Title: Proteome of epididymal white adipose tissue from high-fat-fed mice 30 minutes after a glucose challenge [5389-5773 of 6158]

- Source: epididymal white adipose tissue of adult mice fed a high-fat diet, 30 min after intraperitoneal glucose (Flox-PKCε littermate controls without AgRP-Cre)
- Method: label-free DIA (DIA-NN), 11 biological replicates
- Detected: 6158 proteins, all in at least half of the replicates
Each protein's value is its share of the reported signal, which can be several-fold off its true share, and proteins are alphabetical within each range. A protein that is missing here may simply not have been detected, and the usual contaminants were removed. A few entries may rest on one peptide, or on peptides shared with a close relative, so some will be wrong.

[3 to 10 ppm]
symbol	name
1600012H06Rik	
2410002F23Rik	
3110082I17Rik	
Acot11	Acyl-coenzyme A thioesterase 11
Adck5	Uncharacterized aarF domain-containing protein kinase 5
Adgrg1	Adhesion G-protein coupled receptor G1
Alg14	UDP-N-acetylglucosamine transferase subunit ALG14
Alkbh7	Alpha-ketoglutarate-dependent dioxygenase alkB homolog 7, mitochondrial
Alox15	Polyunsaturated fatty acid lipoxygenase ALOX15
Ankmy2	Ankyrin repeat and MYND domain-containing protein 2
Ankrd17	Ankyrin repeat domain-containing protein 17
Ap5b1	AP-5 complex subunit beta-1
Arf2	ADP-ribosylation factor 2
Arl15	ADP-ribosylation factor-like protein 15
Asap3	Arf-GAP with SH3 domain, ANK repeat and PH domain-containing protein 3
Atg101	Autophagy-related protein 101
Atg13	Autophagy-related protein 13
Atg2a	Autophagy-related protein 2 homolog A
Avl9	Late secretory pathway protein AVL9 homolog
Baz1a	Bromodomain adjacent to zinc finger domain protein 1A
Bola3	BolA-like protein 3
Bri3bp	BRI3-binding protein
C2cd5	C2 domain-containing protein 5
C9orf72	Guanine nucleotide exchange factor C9orf72 homolog
Cacna1c	Voltage-dependent L-type calcium channel subunit alpha-1C
Cactin	Splicing factor Cactin
Cadm1	Cell adhesion molecule 1
Carmil1	F-actin-uncapping protein LRRC16A
Ccdc43	Coiled-coil domain-containing protein 43
Ccdc69	Coiled-coil domain-containing protein 69
Ccl9	C-C motif chemokine 9
Ccnt2	Cyclin-T2
Cd55	Complement decay-accelerating factor, GPI-anchored
Cd82	CD82 antigen
Cdk7	Cyclin-dependent kinase 7
Cdkn2aip	CDKN2A-interacting protein
Ceacam1	Cell adhesion molecule CEACAM1
Cebpz	CCAAT/enhancer-binding protein zeta
Cemip2	Cell surface hyaluronidase
Cetn3	Centrin-3
Champ1	Chromosome alignment-maintaining phosphoprotein 1
Chd1l	Chromodomain-helicase-DNA-binding protein 1-like
Chd2	Chromodomain-helicase-DNA-binding protein 2
Chp2	Calcineurin B homologous protein 2
Chuk	Inhibitor of nuclear factor kappa-B kinase subunit alpha
Cmtm4	CKLF-like MARVEL transmembrane domain-containing protein 4
Cnot11	CCR4-NOT transcription complex subunit 11
Cnot7	CCR4-NOT transcription complex subunit 7
Cptp	Ceramide-1-phosphate transfer protein
Crnkl1	Crooked neck-like protein 1
Csnk1d	Casein kinase I isoform delta
Ctu1	Cytoplasmic tRNA 2-thiolation protein 1
Cuedc1	CUE domain-containing protein 1
Ddx47	Probable ATP-dependent RNA helicase DDX47
Ddx50	ATP-dependent RNA helicase DDX50
Dennd5b	DENN domain-containing protein 5B
Dhrs13	Dehydrogenase/reductase SDR family member 13
Dip2a	Disco-interacting protein 2 homolog A
Dnaaf5	Dynein axonemal assembly factor 5
Dph2	2-(3-amino-3-carboxypropyl)histidine synthase subunit 2
Dynlt1	Dynein light chain Tctex-type 1
Eif1ad	Probable RNA-binding protein EIF1AD
Eif4e2	Eukaryotic translation initiation factor 4E type 2
env	
Ercc2	General transcription and DNA repair factor IIH helicase subunit XPD
Ero1b	ERO1-like protein beta
Etv6	Transcription factor ETV6
Evi5l	
Fam120b	Constitutive coactivator of peroxisome proliferator-activated receptor gamma
Fbxo38	F-box only protein 38
Fdft1	Squalene synthase
Fhip1b	FHF complex subunit HOOK-interacting protein 1B
Fnbp4	Formin-binding protein 4
Fuca2	Plasma alpha-L-fucosidase
Gab1	GRB2-associated-binding protein 1
Gemin2	Gem-associated protein 2
Ggh	Gamma-glutamyl hydrolase
Ggnbp2	Gametogenetin-binding protein 2
Gigyf1	GRB10-interacting GYF protein 1
Glce	D-glucuronyl C5-epimerase
Glt8d2	Glycosyltransferase 8 domain-containing protein 2
Gngt2	Guanine nucleotide-binding protein G(I)/G(S)/G(O) subunit gamma-T2
Gnl3	Guanine nucleotide-binding protein-like 3
Gorasp1	Golgi reassembly-stacking protein 1
Grk5	G protein-coupled receptor kinase 5
Guf1	Translation factor Guf1, mitochondrial
Habp2	Factor VII-activating protease
Haghl	Hydroxyacylglutathione hydrolase-like protein
Hbb-bs	
Hbs1l	HBS1-like protein
Heatr6	HEAT repeat-containing protein 6
Herc1	
Higd1a	HIG1 domain family member 1A, mitochondrial
Hmmr	Hyaluronan mediated motility receptor
Htra3	Serine protease HTRA3
Ift46	Intraflagellar transport protein 46 homolog
Igf2bp2	Insulin-like growth factor 2 mRNA-binding protein 2
Igfbp5	Insulin-like growth factor-binding protein 5
Ighv1-18	
Ighv1-77	
Ighv2-5	
Inip	SOSS complex subunit C
Inpp5k	Inositol polyphosphate 5-phosphatase K
Ints9	Integrator complex subunit 9
Ipo13	Importin-13
Irak3	Interleukin-1 receptor-associated kinase 3
Irf2bpl	Probable E3 ubiquitin-protein ligase IRF2BPL
Itprid2	Protein ITPRID2
Jtb	Protein JTB
Kcnk6	Potassium channel subfamily K member 6
Kdelr1	ER lumen protein-retaining receptor 1
Kdelr2	ER lumen protein-retaining receptor 2
Khk	Ketohexokinase
Kif13a	Kinesin-like protein KIF13A
Kif21b	Kinesin-like protein KIF21B
Krit1	Krev interaction trapped protein 1
Krt18	Keratin, type I cytoskeletal 18
Ksr1	Kinase suppressor of Ras 1
Lama3	Laminin subunit alpha-3
Larp7	La-related protein 7
Las1l	Ribosomal biogenesis protein LAS1L
Ldlr	Low-density lipoprotein receptor
Lmbrd1	Lysosomal cobalamin transport escort protein LMBD1
Lmod1	Leiomodin-1
Lrrc75a	Leucine-rich repeat-containing protein 75A
Lsg1	Large subunit GTPase 1 homolog
Ltbp3	Latent-transforming growth factor beta-binding protein 3
Magi1	Membrane-associated guanylate kinase, WW and PDZ domain-containing protein 1
Map3k2	Mitogen-activated protein kinase kinase kinase 2
Mapk8	Mitogen-activated protein kinase 8
Med1	Mediator of RNA polymerase II transcription subunit 1
Med23	Mediator of RNA polymerase II transcription subunit 23
Mitf	Microphthalmia-associated transcription factor
Mlx	Max-like protein X
Mob3a	MOB kinase activator 3A
Mphosph8	M-phase phosphoprotein 8
Mrpl47	Large ribosomal subunit protein uL29m
Mrpl49	Large ribosomal subunit protein mL49
Mrps2	Small ribosomal subunit protein uS2m
Msh6	DNA mismatch repair protein Msh6
Msto1	Protein misato homolog 1
Mta3	Metastasis-associated protein MTA3
Mtmr12	Myotubularin-related protein 12
Mtmr14	Phosphatidylinositol-3,5-bisphosphate 3-phosphatase MTMR14
Mttp	Microsomal triglyceride transfer protein large subunit
Mtx3	
Mvd	Diphosphomevalonate decarboxylase
Myo10	Unconventional myosin-X
Naa30	N-alpha-acetyltransferase 30
Nanp	N-acylneuraminate-9-phosphatase
Natd1	Protein NATD1
Nbeal1	
Nbn	Nibrin
Ncdn	Neurochondrin
Ncoa7	Nuclear receptor coactivator 7
Ndufaf5	Arginine-hydroxylase NDUFAF5, mitochondrial
Nelfcd	Negative elongation factor D
Neo1	Neogenin
Nop9	Nucleolar protein 9
Nos1ap	Carboxyl-terminal PDZ ligand of neuronal nitric oxide synthase protein
Nosip	Nitric oxide synthase-interacting protein
Nrf1	Nuclear respiratory factor 1
Nrp2	Neuropilin-2
Nudt6	Nucleoside diphosphate-linked moiety X motif 6
Oard1	ADP-ribose glycohydrolase OARD1
Ogfod2	2-oxoglutarate and iron-dependent oxygenase domain-containing protein 2
Pard3	Partitioning defective 3 homolog
Parp2	Poly [ADP-ribose] polymerase 2
Pbxip1	Pre-B-cell leukemia transcription factor-interacting protein 1
Pcf11	Pre-mRNA cleavage complex 2 protein Pcf11
Pcp4l1	Purkinje cell protein 4-like protein 1
Pde1b	Dual specificity calcium/calmodulin-dependent 3',5'-cyclic nucleotide phosphodiesterase 1B
Pde4d	3',5'-cyclic-AMP phosphodiesterase 4D
Pex10	Peroxisome biogenesis factor 10
Phf3	
Phf6	PHD finger protein 6
Piezo2	Piezo-type mechanosensitive ion channel component 2
Pigu	GPI-anchor transamidase component PIGU
Pih1d1	PIH1 domain-containing protein 1
Pik3cd	Phosphatidylinositol 4,5-bisphosphate 3-kinase catalytic subunit delta isoform
Pkd2	Polycystin-2
Pkhd1l1	Fibrocystin-L
Plekhg3	Pleckstrin homology domain-containing family G member 3
Plod2	Procollagen-lysine,2-oxoglutarate 5-dioxygenase 2
Pmepa1	Protein TMEPAI
Polr1b	DNA-directed RNA polymerase I subunit RPA2
Polr2k	DNA-directed RNA polymerases I, II, and III subunit RPABC4
Ppil3	Peptidyl-prolyl cis-trans isomerase-like 3
Ppp1r3d	
Prex1	Phosphatidylinositol 3,4,5-trisphosphate-dependent Rac exchanger 1 protein
Proc	Vitamin K-dependent protein C
Prr14	Proline-rich protein 14
Prxl2c	Peroxiredoxin-like 2C
Psd3	PH and SEC7 domain-containing protein 3
Ptpn18	Tyrosine-protein phosphatase non-receptor type 18
Qrich1	Transcriptional regulator QRICH1
Rab29	Ras-related protein Rab-7L1
Rab2b	Ras-related protein Rab-2B
Rabgap1l	Rab GTPase-activating protein 1-like
Raf1	RAF proto-oncogene serine/threonine-protein kinase
Rapgef3	Rap guanine nucleotide exchange factor 3
Rbm28	RNA-binding protein 28
Rbpj	Recombining binding protein suppressor of hairless
Rcbtb2	RCC1 and BTB domain-containing protein 2
Rcor1	REST corepressor 1
Rcor3	REST corepressor 3
Rfc5	Replication factor C subunit 5
Rgs18	Regulator of G-protein signaling 18
Rgs19	Regulator of G-protein signaling 19
Rhoj	Rho-related GTP-binding protein RhoJ
Rnd3	Rho-related GTP-binding protein RhoE
Rnf214	RING finger protein 214
Rnf40	E3 ubiquitin-protein ligase BRE1B
Rprd2	Regulation of nuclear pre-mRNA domain-containing protein 2
Rps6ka5	Ribosomal protein S6 kinase alpha-5
Rrm1	Ribonucleoside-diphosphate reductase large subunit
Scai	Protein SCAI
Scara3	Scavenger receptor class A member 3
Sdf4	45 kDa calcium-binding protein
Secisbp2l	Selenocysteine insertion sequence-binding protein 2-like
Selenos	Selenoprotein S
Serinc3	Serine incorporator 3
Serpinb2	Plasminogen activator inhibitor 2, macrophage
Serpine2	Glia-derived nexin
Sgf29	SAGA-associated factor 29
Sgms1	Phosphatidylcholine:ceramide cholinephosphotransferase 1
Sh3bp2	SH3 domain-binding protein 2
Sh3pxd2a	SH3 and PX domain-containing protein 2A
Siae	Sialate O-acetylesterase
Slc33a1	Acetyl-coenzyme A transporter 1
Slc39a8	Metal cation symporter ZIP8
Slc8a1	Sodium/calcium exchanger 1
Slc9a9	Sodium/hydrogen exchanger 9
Smc4	Structural maintenance of chromosomes protein 4
Smcr8	Guanine nucleotide exchange protein SMCR8
Smim12	Small integral membrane protein 12
Smim4	
Snx10	Sorting nexin-10
Srpk1	SRSF protein kinase 1
Srpk2	SRSF protein kinase 2
Srrm1	Serine/arginine repetitive matrix protein 1
Suz12	Polycomb protein Suz12
Syt17	Synaptotagmin-17
Szt2	KICSTOR complex protein SZT2
Tamm41	Phosphatidate cytidylyltransferase, mitochondrial
Tanc2	Protein TANC2
Tatdn2	
Tcn2	Transcobalamin-2
Tdrd3	Tudor domain-containing protein 3
Tdrkh	Tudor and KH domain-containing protein
Tec	Tyrosine-protein kinase Tec
Tfeb	Transcription factor EB
Tfip11	Tuftelin-interacting protein 11
Tgfbr1	TGF-beta receptor type-1
Thap11	THAP domain-containing protein 11
Timp3	Metalloproteinase inhibitor 3
Tmem165	Putative divalent cation/proton antiporter TMEM165
Tmem59	Transmembrane protein 59
Tmsb4x	Thymosin beta-4
Tnrc6b	Trinucleotide repeat-containing gene 6B protein
Tpcn1	Two pore calcium channel protein 1
Tpst2	Protein-tyrosine sulfotransferase 2
Tram2	Translocating chain-associated membrane protein 2
Trim32	E3 ubiquitin-protein ligase TRIM32
Trmt10c	tRNA methyltransferase 10 homolog C
Tspan15	Tetraspanin-15
Ttc33	Tetratricopeptide repeat protein 33
Tut7	Terminal uridylyltransferase 7
Txlng	Gamma-taxilin
Txnl4a	Thioredoxin-like protein 4A
Tyk2	Non-receptor tyrosine-protein kinase TYK2
Tysnd1	Peroxisomal leader peptide-processing protease
Ubap2	Ubiquitin-associated protein 2
Ubp1	Upstream-binding protein 1
Upf3b	
Urb2	
Usp3	Ubiquitin carboxyl-terminal hydrolase 3
Vezf1	
Virma	Protein virilizer homolog
Vps50	Syndetin
Wars2	Tryptophan--tRNA ligase, mitochondrial
Wdfy4	WD repeat- and FYVE domain-containing protein 4
Wdtc1	WD and tetratricopeptide repeats protein 1
Xpot	Exportin-T
Xylb	Xylulose kinase
Ythdf2	YTH domain-containing family protein 2
Zc3h4	Zinc finger CCCH domain-containing protein 4
Zfp386	
Zfyve16	Zinc finger FYVE domain-containing protein 16
Zfyve19	Abscission/NoCut checkpoint regulator
Zmat2	Zinc finger matrin-type protein 2
Znf687	Zinc finger protein 687

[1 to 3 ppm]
gene name	name
8030462N17Rik	
Akt3	RAC-gamma serine/threonine-protein kinase
Amotl1	Angiomotin-like protein 1
Angptl2	Angiopoietin-related protein 2
Appl2	DCC-interacting protein 13-beta
Arhgap32	Rho GTPase-activating protein 32
Arhgef28	Rho guanine nucleotide exchange factor 28
Armcx3	Armadillo repeat-containing X-linked protein 3
Armh3	Armadillo-like helical domain-containing protein 3
Asf1a	Histone chaperone ASF1A
Atp2c1	Calcium-transporting ATPase type 2C member 1
B3galt2	Beta-1,3-galactosyltransferase 2
Bfar	Bifunctional apoptosis regulator
Bms1	
Braf	Serine/threonine-protein kinase B-raf
Ccdc88a	Girdin
Ccdc97	Coiled-coil domain-containing protein 97
Cd72	B-cell differentiation antigen CD72
Cldn5	Claudin-5
Cnot10	CCR4-NOT transcription complex subunit 10
Coa5	Cytochrome c oxidase assembly factor 5
Crebbp	Histone lysine acetyltransferase CREBBP
Ctc1	CST complex subunit CTC1
Cyp39a1	24-hydroxycholesterol 7-alpha-hydroxylase
Diaph3	Protein diaphanous homolog 3
Dnajc5	DnaJ homolog subfamily C member 5
Dph7	Diphthine methyltransferase
Fam118b	Protein FAM118B
Fbln7	Fibulin-7
Fcrls	
Gps2	G protein pathway suppressor 2
Hbq1b	
Herc2	E3 ubiquitin-protein ligase HERC2
Ifih1	Interferon-induced helicase C domain-containing protein 1
Ighv7-1	
Igkv17-127	Immunoglobulin kappa variable 17-127
Igsf6	Immunoglobulin superfamily member 6
Impdh1	Inosine-5'-monophosphate dehydrogenase 1
Ina	Alpha-internexin
Ints15	Integrator complex subunit 15
Itpkb	
Kics2	KICSTOR subunit 2
Lig1	DNA ligase 1
Manbal	Protein MANBAL
Mecom	Histone-lysine N-methyltransferase MECOM
Mettl1	tRNA (guanine-N(7)-)-methyltransferase
Mettl14	N(6)-adenosine-methyltransferase non-catalytic subunit METTL14
Mndal	Myeloid cell nuclear differentiation antigen-like protein
Mospd3	Motile sperm domain-containing protein 3
Mrps33	Small ribosomal subunit protein mS33
Msmo1	Methylsterol monooxygenase 1
Mtrf1l	Peptide chain release factor 1-like, mitochondrial
Ndor1	NADPH-dependent diflavin oxidoreductase 1
Nip7	60S ribosome subunit biogenesis protein NIP7 homolog
Nr2c2ap	Nuclear receptor 2C2-associated protein
Ociad2	OCIA domain-containing protein 2
Odf2	Outer dense fiber protein 2
Pcsk6	
Pex2	Peroxisome biogenesis factor 2
Pkn2	Serine/threonine-protein kinase N2
Prkg1	cGMP-dependent protein kinase 1
Prmt3	Protein arginine N-methyltransferase 3
Ranbp9	Ran-binding protein 9
Rcsd1	CapZ-interacting protein
Rdh13	Retinol dehydrogenase 13
Rictor	Rapamycin-insensitive companion of mTOR
Rrp9	U3 small nucleolar RNA-interacting protein 2
Rxra	Retinoic acid receptor RXR-alpha
Sh3tc1	
Slco2b1	Solute carrier organic anion transporter family member 2B1
Smc2	Structural maintenance of chromosomes protein 2
Smurf2	E3 ubiquitin-protein ligase SMURF2
Sult5a1	
Syn2	Synapsin-2
Synpo	Synaptopodin
Tbc1d14	TBC1 domain family member 14
Tgfb1	Transforming growth factor beta-1 proprotein
Tifa	TRAF-interacting protein with FHA domain-containing protein A
Tmem38b	Trimeric intracellular cation channel type B
Tnfaip2	Tumor necrosis factor alpha-induced protein 2
Tom1l1	TOM1-like protein 1
Tsc2	Tuberin
Ttc21b	Tetratricopeptide repeat protein 21B
Ttc5	Tetratricopeptide repeat protein 5
Ubtd2	Ubiquitin domain-containing protein 2
Uimc1	BRCA1-A complex subunit RAP80
Ushbp1	Harmonin-binding protein USHBP1
Usp32	Ubiquitin carboxyl-terminal hydrolase 32
Vav3	Guanine nucleotide exchange factor VAV3
Vill	Villin-like protein
Ypel2	Protein yippee-like 2
Zc3h11a	Zinc finger CCCH domain-containing protein 11A
Zfyve21	Zinc finger FYVE domain-containing protein 21